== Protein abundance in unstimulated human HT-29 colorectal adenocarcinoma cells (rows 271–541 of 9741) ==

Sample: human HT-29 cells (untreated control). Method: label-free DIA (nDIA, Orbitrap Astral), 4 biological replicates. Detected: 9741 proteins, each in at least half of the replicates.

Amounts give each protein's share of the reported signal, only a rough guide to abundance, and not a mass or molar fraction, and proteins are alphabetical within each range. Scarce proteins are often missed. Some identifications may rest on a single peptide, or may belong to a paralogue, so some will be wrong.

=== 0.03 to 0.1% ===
gene,accession
ABRACL,Q9P1F3
ACAT2,Q9BWD1
ACLY,P53396
ACP1,P24666
ACTR2,P61160
ADH5,P11766
ALDH1A1,P00352
ALDH2,P05091
ALYREF,Q86V81
ANXA11,P50995
ANXA4,P09525
APEX1,P27695
API5,Q9BZZ5
ARHGDIA,P52565
ARPC1B,O15143
ARPC5,O15511
ATIC,P31939
ATP1A1,P05023
ATP1A3,P13637
ATP5PO,P48047
BCAP31,P51572
BSG,P35613
C1QBP,Q07021
CACYBP,Q9HB71
CAND1,Q86VP6
CAP1,Q01518
CAPG,P40121
CAPNS2,Q96L46
CAPRIN1,Q14444
CAPZA2,P47755
CAPZB,P47756
CARHSP1,Q9Y2V2
CCT4,P50991
CCT5,P48643
CCT7,Q99832
CCT8,P50990
CD63,P08962
CNDP2,Q96KP4
CNN2,Q99439
COPA,P53621
COPB2,P35606
CORO1B,Q9BR76
COTL1,Q14019
COX4I1,P13073
CPNE1,Q99829
CRABP1,P29762
CSRP1,P21291
CTBP2,P56545
CTNNA1,P35221
CTTN,Q14247
CYB5R3,P00387
CYRIA,Q9H0Q0
DAD1,P61803
DARS1,P14868
DDOST,P39656
DDX39B,Q13838
DDX3X,O00571
DDX3Y,O15523
DEK,P35659
DSTN,P60981
EBF2,Q9HAK2
ECHS1,P30084
EDF1,O60869
EEF1B2,P24534
EEF1E1,O43324
EFHD2,Q96C19
EFTUD2,Q15029
EIF1AY,O14602
EIF3B,P55884
EIF3G,O75821
EIF3J,O75822
EIF4G1,Q04637
EIF4H,Q15056
ELAVL4,P26378
ERH,P84090
ERP29,P30040
ESD,P10768
ETFA,P13804
EWSR1,Q01844
EZR,P15311
FABP5,Q01469
FBLL1,A6NHQ2
FBP2,O00757
FDPS,P14324
FEN1,P39748
FKBP1A,P62942
FKBP4,Q02790
FLNA,P21333
FUBP1,Q96AE4
GART,P22102
GLO1,Q04760
GLOD4,Q9HC38
GLUD1,P00367
GMPS,P49915
GNB2,P62879
GOT2,P00505
GSPT2,Q8IYD1
H2AZ1/H2AZ2,P0C0S5
HADH,Q16836
HADHB,P55084
HNRNPA3,P51991
HNRNPAB,Q99729
HNRNPDL,O14979
HNRNPF,P52597
HNRNPR,O43390
HSD17B4,P51659
HSPA4,P34932
IARS1,P41252
IDH1,O75874
IDH2,P48735
ILF2,Q12905
IMPDH2,P12268
IPO7,O95373
KHSRP,Q92945
KPNB1,Q14974
LAMP1,P11279
LAP3,P28838
LGALS3,P17931
LMNB1,P20700
LMNB2,Q03252
LRPPRC,P42704
LRRC59,Q96AG4
LYPLA1,O75608
LYZ,P61626
MARS1,P56192
MAT2A,P31153
MATR3,P43243
MDH1,P40925
MSN,P26038
MTHFD1,P11586
MYH10,P35580
MYL12B/MYL12A,O14950
MYL6,P60660
NAP1L1,P55209
NHERF1,O14745
NONO,Q15233
NPEPPS,P55786
NQO1,P15559
OLA1,Q9NTK5
OR1M1,Q8NGA1
OTUB1,Q96FW1
PABPC4,Q13310
PABPN1,Q86U42
PAFAH1B2,P68402
PCBP2,Q15366
PDAP1,Q13442
PFKP,Q01813
PGRMC1,O00264
PGRMC2,O15173
PLEC,Q15149
PPP2R1A,P30153
PRDX5,P30044
PRKDC,P78527
PRMT1,Q99873
PSAT1,Q9Y617
PSMA1,P25786
PSMA3,P25788
PSMA4,P25789
PSMA5,P28066
PSMA6,P60900
PSMA7,O14818
PSMA8,Q8TAA3
PSMB1,P20618
PSMB2,P49721
PSMB6,P28072
PSME3,P61289
PTBP1,P26599
PTGES3,Q15185
PYGB,P11216
RAB11B,Q15907
RAB2A,P61019
RAB5A,P20339
RAB6B,Q9NRW1
RAD23A,P54725
RAD23B,P54727
RALY,Q9UKM9
RANBP1,P43487
RAP1B,P61224
RARS1,P54136
RBMX,P38159
RCC2,Q9P258
RHOA,P61586
RNH1,P13489
RNPEP,Q9H4A4
RPL13A,P40429
RPL23,P62829
RPL24,P83731
RPL28,P46779
RPL29,P47914
RPL3,P39023
RPL30,P62888
RPL35,P42766
RPL35A,P18077
RPL36,Q9Y3U8
RPL38,P63173
RPL39/RPL39P5,P62891
RPL5,P46777
RPL8,P62917
RPN2,P04844
RPS10,P46783
RPS15,P62841
RPS15A,P62244
RPS23,P62266
RPS24,P62847
RPS28,P62857
RPS3A,P61247
RPS5,P46782
RTN4,Q9NQC3
RUVBL1,Q9Y265
RUVBL2,Q9Y230
S100A13,Q99584
SARNP,P82979
SARS1,P49591
SCP2,P22307
SEC61B,P60468
SEPTIN11,Q9NVA2
SEPTIN7,Q16181
SEPTIN9,Q9UHD8
SERBP1,Q8NC51
SERPINB1,P30740
SET,Q01105
SETSIP,P0DME0
SF3B3,Q15393
SFN,P31947
SFPQ,P23246
SHMT2,P34897
SLC25A3,Q00325
SLC25A6,P12236
SLC3A2,P08195
SLIRP,Q9GZT3
SND1,Q7KZF4
SNRPA,P09012
SNRPA1,P09661
SNRPD1,P62314
SNRPE,P62304
SNRPN,P63162
SNU13,P55769
SOD1,P00441
SORD,Q00796
SPINT1,O43278
SRPRB,Q9Y5M8
SRSF1,Q07955
SRSF2,Q01130
SRSF4,Q08170
SRSF6,Q13247
SRSF7,Q16629
SSR4,P51571
SSRP1,Q08945
STMN1,P16949
SUMO2,P61956
SYNCRIP,O60506
TAGLN3,Q9UI15
TMA7B,A0A024R1R8
TMCO1,Q9UM00
TMSB4X,P62328
TOP1,P11387
TPD52,P55327
TPD52L2,O43399
TUBB2A,Q13885
U2AF2,P26368
UBE2I,P63279
UBE2K,P61086
UGDH,O60701
UGP2,Q16851
UQCRC1,P31930
USP14,P54578
VAPA,Q9P0L0
VAT1,Q99536
VDAC3,Q9Y277
YARS1,P54577
YWHAH,Q04917